## Homo sapiens SETMAR – Histone-lysine N-methyltransferase SETMAR [Q53H47]

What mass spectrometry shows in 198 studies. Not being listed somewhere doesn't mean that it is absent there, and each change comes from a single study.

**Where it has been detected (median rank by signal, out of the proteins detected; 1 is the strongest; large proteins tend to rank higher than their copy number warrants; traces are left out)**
  MEL202 R625G-DEG cells | rank 1300 of 7900 (1 study)
  MAST109 cells | rank 1800 of 8700 (1 study)
  skin tumor | rank 1600 of 6500 (1 study)
  IMR-90 cells | rank 1900 of 8500 (1 study)
  KCNR cells | rank 2000 of 8700 (1 study)
  iPSC-derived retinal pigment epithelium | rank 1900 of 7600 (1 study)
  medulloblastoma tumor | rank 2100 of 8300 (1 study)
  Mast97 cells | rank 2300 of 8700 (1 study)
  epidermis | rank 1300 of 2600 (1 study)
  choroid plexus organoids | rank 2100 of 6300 (1 study)
  MD55A3 cells | rank 2300 of 7700 (1 study)
  D283 Med cells | rank 2700 of 9600 (1 study)
  medulloblastoma | rank 2600 of 7700 (2 studies, 2100 to 3000)
  right atrium | rank 2300 of 5300 (1 study)
  iPSC-derived macrophages | rank 3000 of 9100 (1 study)
  T-ALL cells | rank 3000 of 7500 (1 study)
  neurons | rank 2600 of 5800 (1 study)
  exocrine pancreas | rank 2900 of 6700 (1 study)
  germinal vesicle oocytes | rank 2900 of 6000 (1 study)
  neural progenitor cells | rank 3200 of 7300 (3 studies, 2800 to 4100)
  double-positive cells | rank 2900 of 5800 (1 study)
  NB1 cells | rank 3500 of 8300 (2 studies, 2600 to 4500)
  synovial membrane | rank 3200 of 7000 (1 study)
  induced neurons | rank 3400 of 7600 (3 studies, 3000 to 4400)
  peripheral blood leukocytes | rank 2500 of 4100 (1 study)
  iPSC-derived neural cells | rank 3600 of 8300 (1 study)
  iPSC-derived dopaminergic neurons | rank 3700 of 8800 (1 study)
  HL-60 cells | rank 3000 of 5600 (2 studies, 2700 to 3200)
  hESC-derived organoids | rank 3400 of 7200 (1 study)
  CD34+ hematopoietic stem/progenitor cells | rank 3400 of 7000 (1 study)
  iPSC-derived neurons | rank 3600 of 8100 (3 studies, 2000 to 4900)
  breast tumor | rank 2800 of 4700 (2 studies, 2500 to 3100)
  HEK293T cells (Homo sapiens with Severe acute respiratory syndrome coronavirus 2) | rank 3000 of 5200 (1 study)
  differentiated neural progenitor cells | rank 3200 of 5900 (1 study)
  neural stem cells | rank 3800 of 8400 (2 studies, 3000 to 4500)
  pancreas | rank 3000 of 5500 (2 studies, 2300 to 3800)
  cerebral organoids | rank 3400 of 6800 (5 studies, 1900 to 4000)
  SH-SY5Y cells | rank 3600 of 7500 (11 studies, middle half 2700 to 4200)
  Jurkat cells | rank 3700 of 7500 (9 studies, middle half 3200 to 4900)
  iPSC-derived neuronal cells | rank 3700 of 7600 (1 study)
  iPSC-derived cortical neurons | rank 2900 of 4600 (1 study)
  HepG2 cells | rank 4000 of 8500 (3 studies, 3200 to 6300)
  prostate cancer organoids | rank 3600 of 7100 (1 study)
  LNCaP cells | rank 3900 of 7800 (2 studies, 3700 to 4000)
  pancreatic islets | rank 3700 of 6900 (1 study)
  LP-1 cells | rank 4000 of 8100 (1 study)
  NALM-6 cells | rank 4000 of 8100 (1 study)
  brain organoids (Homo sapiens with Oropouche virus) | rank 3300 of 5200 (1 study)
  naive T cells | rank 3300 of 5400 (1 study)
  cultured adipocytes | rank 3500 of 6000 (1 study)
  SUM159PT cells | rank 3700 of 6400 (1 study)
  mobilized peripheral blood CD34+ cells | rank 4200 of 8300 (1 study)
  MOLT-4 cells | rank 3600 of 6100 (1 study)
  BT-549 cells | rank 4000 of 7500 (1 study)
  telencephalic organoids | rank 3600 of 5900 (1 study)
  HCT116 cells | rank 4300 of 8400 (4 studies, 3300 to 7100)
  A375 cells | rank 4400 of 8500 (2 studies, 3200 to 5500)
  OPM-2 cells | rank 4300 of 8100 (1 study)
  KBM-7 cells | rank 4100 of 7500 (1 study)
  patient-derived tumoroids | rank 3900 of 6600 (1 study)
  cortical organoids | rank 3800 of 6100 (1 study)
  embryonic stem cells | rank 4600 of 9000 (3 studies, 4100 to 5500)
  U2OS cells | rank 4500 of 8300 (4 studies, 3800 to 6400)
  MM.1S cells | rank 4300 of 7600 (2 studies, 4100 to 4500)
  TEX cells | rank 4100 of 6800 (1 study)
  BE(2)-C cells | rank 4300 of 7400 (1 study)
  OCI-Ly1 cells | rank 4400 of 7900 (1 study)
  stem cell-derived cerebral organoids | rank 3700 of 5600 (1 study)
  articular chondrocytes | rank 4300 of 7200 (1 study)
  HT-29 cells | rank 4200 of 6800 (1 study)
  RS4;11 cells | rank 3800 of 5800 (1 study)
  HEK293T cells | rank 4400 of 7700 (10 studies, middle half 3200 to 4800)
  RC-K8 cells | rank 4500 of 7800 (1 study)
  memory T cells | rank 3800 of 5500 (1 study)
  peripheral blood mononuclear cells | rank 3800 of 5500 (2 studies, 3400 to 4100)
  Flp-In T-REx 293 cells | rank 4700 of 8300 (1 study)
  prostate cancer cells | rank 5100 of 9600 (1 study)
  SaOS-2 cells | rank 4300 of 7000 (1 study)
  MFM223 and MDA-MB-231 cells | rank 4300 of 6900 (1 study)
  leukemic stem/progenitor cells | rank 4600 of 7800 (1 study)
  MV4-11 cells | rank 4300 of 6700 (3 studies, 2800 to 5900)
  U937 cells | rank 4200 of 6400 (1 study)
  KG-1 cells | rank 4100 of 6000 (1 study)
  PL-21 cells | rank 4000 of 5700 (1 study)
  Flp-In 293 cells | rank 4600 of 7700 (1 study)
  induced pluripotent stem cells | rank 4700 of 7900 (10 studies, middle half 3400 to 5300)
  melanoma cells | rank 4600 of 7400 (1 study)
  iPSC-derived cardiomyocytes | rank 4300 of 6500 (3 studies, 3300 to 6100)
  THP-1 cells | rank 4300 of 6300 (2 studies, 4100 to 4400)
  NCI-H660 cells | rank 5200 of 9500 (1 study)
  GSC456 glioblastoma stem cells | rank 4500 of 7000 (1 study)
  JJN-3 cells | rank 5000 of 8400 (1 study)
  CD4+ T cells | rank 4700 of 7700 (2 studies, 4100 to 5400)
  iPSC-derived cardiac cells | rank 4500 of 6800 (1 study)
  K562 cells | rank 4700 of 7500 (7 studies, 3600 to 5700)
  A549 cells (Homo sapiens with Influenza A virus) | rank 5100 of 8800 (2 studies, 4800 to 5300)
  midbrain organoids | rank 4300 of 6300 (1 study)
  RKO cells | rank 4700 of 7300 (3 studies, 2800 to 5100)
  LNCaP AI cells | rank 4500 of 6700 (1 study)
  U1 cells (Homo sapiens with Human immunodeficiency virus 1) | rank 4400 of 6400 (1 study)
  HAP1 cells | rank 4900 of 7900 (4 studies, 4100 to 5100)
  retinal pigment epithelium | rank 4600 of 7100 (1 study)
  pancreatic neuroendocrine neoplasm | rank 4600 of 7000 (1 study)
  H460 cells | rank 4500 of 6500 (1 study)
  cardiac organoids | rank 4500 of 6600 (1 study)
  HEK293 cells | rank 5200 of 8700 (7 studies, 2700 to 6200)
  HT-1080 cells | rank 5300 of 8900 (1 study)
  VCaP cells | rank 4800 of 7100 (1 study)
  1321N1 cells | rank 5900 of 11000 (1 study)
  A549 cells | rank 5200 of 8300 (2 studies, 4900 to 5500)
  NCI-H929 cells | rank 5300 of 8500 (1 study)
  SK-MEL-147 cells | rank 5100 of 8000 (1 study)
  MEG-01 cells | rank 5100 of 7400 (1 study)
  trophectoderm-like cells | rank 5500 of 8600 (1 study)
  PC-3 cells | rank 5600 of 9000 (1 study)
  embryoid bodies | rank 5000 of 7200 (1 study)
  lymphoma cell lines | rank 5700 of 9100 (1 study)
  Merkel cell carcinoma xenograft tumor (Homo sapiens with Mus musculus) | rank 6200 of 11000 (1 study)
  pancreatic tumor | rank 5500 of 8200 (2 studies, 5300 to 5600)
  iPSC-derived astrocytes (Homo sapiens with JC polyomavirus) | rank 5300 of 7600 (1 study)
  SEM cells | rank 5500 of 8100 (1 study)
  BLM cells | rank 5300 of 7700 (1 study)
  MCF7 cells | rank 5600 of 8300 (2 studies, 5300 to 5800)
  HUVEC | rank 5700 of 8500 (1 study)
  lentoid bodies | rank 5700 of 8700 (1 study)
  foreskin fibroblasts | rank 5900 of 9000 (1 study)
  SW1463 cells | rank 5800 of 8600 (1 study)
  T-REx-293 cells | rank 6100 of 8900 (1 study)
  ovarian tumor | rank 6100 of 8900 (1 study)
  SK-MEL-28 cells | rank 6800 of 11000 (1 study)
  colorectal tumor | rank 6600 of 10000 (1 study)
  Huh7 cells | rank 6900 of 11000 (1 study)
  LS180 cells | rank 7300 of 11000 (1 study)
  MDA-MB-468 cells | rank 7500 of 11000 (1 study)

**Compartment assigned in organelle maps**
  nucleus | NCI-H1568 cells, NCI-H1975 cells, NCI-H2009 cells
  cytosol (UniProt gives nucleus and chromosome) | SGBS adipocytes, SGBS preadipocytes

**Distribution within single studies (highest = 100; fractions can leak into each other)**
  bone cancer cell lines 100, haematopoietic and lymphoid cancer cell lines 96, prostate cancer cell lines 91, soft tissue cancer cell lines 89, down to upper aerodigestive tract cancer cell lines 33
  BT-549 cells 100, HCC1187 cells 90, LCC2 cells 83, HCC1569 cells 82, down to MCF7 cells 55
  BT-549 cells 100, HCC2157 cells 73, HCC1599 cells 72, SUM185PE cells 59, down to HCC1937 cells 42
  RKO cells 100, induced pluripotent stem cells 84, HT-29 cells 56

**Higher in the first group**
  human 22Rv1 prostate cancer cells vs human RWPE-1 benign prostate epithelial cells; 22Rv1 prostate cancer cells vs benign RWPE-1 cells, both in MEM: 1.7x (n=3)
  human Calu-3 lung adenocarcinoma cells; ancestral SARS-CoV-2 (3 days) vs not infected: 1.4x (n=3)
  human Calu-3 lung adenocarcinoma cells; alpha variant SARS-CoV-2 (3 days) vs not infected: 1.3x (n=3)
  human HEK293T cells; NDUFB10 knockout vs wild type: 1.9x (n=3)
  human hiPSC-derived Ngn2-induced neurons vs human hiPSCs; Ngn2-induced neurons (18 days) vs hiPSCs: 2.4x (n=2)
  human iPSC-derived cells carrying doxycycline-inducible NGN2, cultured feeder-free; day 7 of neuronal induction vs undifferentiated iPSCs: 2.2x (n=3)
  human iPSC-derived cells carrying doxycycline-inducible NGN2, cultured feeder-free; day 14 of neuronal induction vs undifferentiated iPSCs: 2.4x (n=3)
  human induced pluripotent stem cells 201B7 vs human dermal fibroblasts HDF1388 in culture; iPSC 201B7 vs parental dermal fibroblasts: 1.8x (n=3)
  human KOLF2.1J iPSCs differentiated into neurons in culture; day 10 of neuronal differentiation vs undifferentiated iPSCs: 1.7x (n=5)
  human KOLF2.1J iPSCs differentiated into neurons in culture; day 14 of neuronal differentiation vs undifferentiated iPSCs: 1.6x (n=5)
  human K029A melanoma cells; chronic BRAF-inhibitor resistant vs parental, both DMSO-treated: 1.4x (n=3)
  human LNCaP prostate cancer cells vs human RWPE-1 benign prostate epithelial cells; LNCaP prostate cancer cells vs benign RWPE-1 cells, both in MEM: 1.7x (n=3)
  human MCF7 breast cancer cells; tamoxifen-resistant (TAMR) vs parental, both serum-starved and unstimulated: 1.7x (n=3)
  human MCF7 breast cancer cells; tamoxifen-resistant (TAMR) cells with 4-hydroxytamoxifen vs parental cells in normal medium: 1.6x (n=3)
  hSYN1::dTomato-positive cells FACS-sorted from telencephalic organoids grown from human H9 dual reporter stem cells; day 120 vs day 40 in hSYN1::dTomato+ neurons: 1.4x (n=3)
  human SH-SY5Y neuroblastoma cells; differentiated vs undifferentiated, wild type: 1.9x (n=3)

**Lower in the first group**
  primary B cells isolated from human peripheral blood and cultured; EBV infection (14 days) vs uninfected: 1.6x (n=3)
  cultured human cells; covalent PIN1 inhibitor CL41 vs DMSO: 1.3x (n=2)
  microdissected parenchymal regions of pancreas from pancreatic ductal adenocarcinoma patients; neoplastic parenchyma vs histologically healthy acinar parenchyma: 2.8x (n=9)
  human HCT116 colorectal cancer cells; BRG1 knockout after 8 months vs early time point: 1.3x (n=2)
  human HEK293 cells; cycloheximide (100 µg/ml, 24 h) vs DMSO: 1.3x (n=3)
  human HEK293T cells; chronic heat stress 39 °C for 4 days vs 37 °C, wild type: 2.2x (n=3)
  human HEK293T cells; chronic heat stress 39 °C for 4 days vs 37 °C, Hsp90α knockout: 2.4x (n=3)
  human HEK293T cells; chronic heat stress 39 °C for 4 days vs 37 °C, Hsp90β knockout: 2.5x (n=3)
  CD34-positive hematopoietic stem cells from mobilized peripheral blood of healthy donors, expanded in vitro; 14 days on 2D polystyrene vs day 0: 2.4x (n=4)
  CD34-positive hematopoietic stem cells from mobilized peripheral blood of healthy donors, expanded in vitro; 14 days on 3D PDMS scaffolds vs day 0: 2.5x (n=4)
  human HT29 colorectal cancer cells; PHD2 and GSTP1 double knockout vs control: 1.7x (n=3)
  human Huh7 cells; 10 µM DUBTAC A1 (48 h) vs DMSO: 1.7x (n=3)
  human IMR90 lung fibroblasts; replicative senescence vs proliferative cells: 1.8x (n=4)
  human IMR90 lung fibroblasts; replicative senescence vs proliferative, both treated with 8 uM Bortezomib for 4 h: 1.5x (n=4)
  induced hepatocytes differentiated from human iPSCs in culture vs human induced pluripotent stem cells; induced hepatocytes vs iPSCs, both control: quantified only in iPSC control (n=5)
  human iPSC-derived cardiomyocytes; day 60 vs day 5 of maturation, wild type: quantified only in WT day 5 (n=3)
  human Ff-I01 iPSCs differentiated into hepatocyte-like cells in 2D culture; day 7 of differentiation vs day 0 iPSCs: 1.6x (n=3)
  human Ff-I01 iPSCs differentiated into hepatocyte-like cells in 2D culture; day 9 of differentiation vs day 0 iPSCs: 1.8x (n=3)
  human Ff-I01 iPSCs differentiated into hepatocyte-like cells in 2D culture; day 11 of differentiation vs day 0 iPSCs: 1.9x (n=3)
  human Ff-I01 iPSCs differentiated into hepatocyte-like cells in 2D culture; day 13 of differentiation vs day 0 iPSCs: 2.5x (n=3); this study has 2 more such comparisons
  human LNCaP cells grown in charcoal-stripped serum medium; 10 nM R1881 vs ethanol vehicle: 1.6x (n=3)
  human MDA-MB-231 breast cancer cells; palbociclib (7 days) vs DMSO, in serum-containing medium: 1.7x (n=2)
  human MDA-MB-231 breast cancer cells; palbociclib (7 days) vs DMSO, serum-free medium for the last 24 h: 1.7x (n=3)
  human ReNcell neural stem cells differentiated into neurons; day 8 vs day 0 of neuronal induction, 2D culture: 1.9x (n=2)
  human ReNcell neural stem cells differentiated into neurons; day 18 vs day 0 of neuronal induction, 2D culture: 2.3x (n=2)
  human induced pluripotent stem cell-derived retinal pigment epithelium monolayers; 48 h after enzymatic dissociation vs undissociated monolayer: 1.6x (n=3)
  human SH-SY5Y neuroblastoma cells; FT671 vs DMSO, undifferentiated: 1.7x (n=3)
  human SH-SY5Y neuroblastoma cells; retinoic acid in 10% FBS for 6 days vs undifferentiated: 2.4x (n=3)
  human SH-SY5Y neuroblastoma cells; retinoic acid then retinoic acid plus TPA in 10% FBS for 6 days vs undifferentiated: 1.6x (n=3)
  human SH-SY5Y neuroblastoma cells; retinoic acid then retinoic acid plus TPA in 3% FBS for 6 days vs undifferentiated: 1.5x (n=3)
  human SH-SY5Y neuroblastoma cells; differentiation for 10 days vs undifferentiated, wild type: 1.7x (n=3)
  PMA-differentiated human THP-1 macrophages vs human THP-1 cells; PMA-differentiated M0 macrophages vs undifferentiated THP-1 monocytes: 1.6x (n=3)

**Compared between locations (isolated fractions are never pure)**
  Homo sapiens CD4+ T cells; nucleus vs cytosol, resting cells: 2.8x higher (n=3)
  Homo sapiens; HT-29 cells vs iPSCs: 1.5x lower (n=3)
  human neural stem cells; nucleus vs cytosol: 1.6x higher (n=4)
  Homo sapiens; hSYN1::dTomato+ neurons vs SOX2::EGFP+ progenitors at day 60: 1.3x higher (n=3)
  Homo sapiens; hSYN1::dTomato+ neurons vs SOX2::EGFP+ progenitors at day 90: 1.6x higher (n=3)
  Homo sapiens; hSYN1::dTomato+ neurons vs SOX2::EGFP+ progenitors at day 120: 1.6x higher (n=3)

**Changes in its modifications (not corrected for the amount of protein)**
  K282 acetylation (Q53H47): human HAP1 cells; MS-275 (3 µM, 6 h) vs untreated: 1.4x lower (n=3)
  S508 phosphorylation (Q53H47): human SW-480 colorectal adenocarcinoma cells; LB-100 (4 µM, 12 h) vs untreated: 2.8x higher (n=4)